**SYNCRIP, Synaptotagmin binding cytoplasmic RNA interacting protein, Bos taurus**

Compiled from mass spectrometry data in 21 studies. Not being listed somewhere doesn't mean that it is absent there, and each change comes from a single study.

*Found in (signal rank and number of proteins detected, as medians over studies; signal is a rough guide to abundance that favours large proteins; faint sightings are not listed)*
* myoblasts [rank 240 of 4800 (1 study)]
* endometrial epithelial cells [rank 220 of 1700 (1 study)]
* corpus luteum [rank 230 of 1700 (1 study)]
* rumen epithelium [rank 300 of 3000 (1 study)]
* peripheral blood lymphocytes [rank 250 of 1900 (1 study)]
* blastocyst [rank 280 of 2200 (2 studies, 150 to 400)]
* submandibular gland [rank 400 of 3100 (1 study)]
* MDBK cells [rank 460 of 3100 (1 study)]
* MDBK cells (Bos taurus with Caprine alphaherpesvirus 1) [rank 480 of 3100 (1 study)]
* granulosa cells [rank 770 of 4100 (1 study)]
* testis [rank 860 of 4400 (1 study)]
* arcuate nucleus [rank 940 of 4300 (1 study)]
* 8-12 cell embryo [rank 610 of 1600 (1 study)]
* cumulus cells [rank 740 of 2100 (1 study)]
* embryo [rank 700 of 1700 (1 study)]
* skeletal muscle [rank 590 of 940 (1 study)]
* kidney [rank 1400 of 5200 (1 study)]
* anterior pituitary [rank 1300 of 3800 (1 study)]
* 4-6 cell embryo [rank 1100 of 1600 (1 study)]

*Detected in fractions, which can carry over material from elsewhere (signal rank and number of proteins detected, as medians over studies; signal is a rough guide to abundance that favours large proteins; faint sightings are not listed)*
* uterine fluid, extracellular vesicles [rank 71 of 1200 (1 study)]
* BL20 cells, extracellular vesicles (Bos taurus with Theileria annulata) [rank 140 of 810 (1 study)]
* lens cortex, insoluble fraction [rank 310 of 1200 (1 study)]
* endometrium, decellularized extracellular matrix [rank 510 of 1900 (1 study)]
* ovarian medulla, decellularized extracellular matrix [rank 600 of 2200 (1 study)]

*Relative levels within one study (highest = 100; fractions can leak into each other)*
* blastocyst 100, 8-12 cell embryo 22, 4-6 cell embryo 12

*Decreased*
* pregnancy month >7 vs month 1-2 — corpus luteum of German Fleckvieh dairy cows — 1.8× (n=8)
* conventional differentiation medium vs undifferentiated myoblasts in myoblast medium — primary bovine myoblast lines derived from skeletal muscle and expanded in culture — 1.5× (n=2)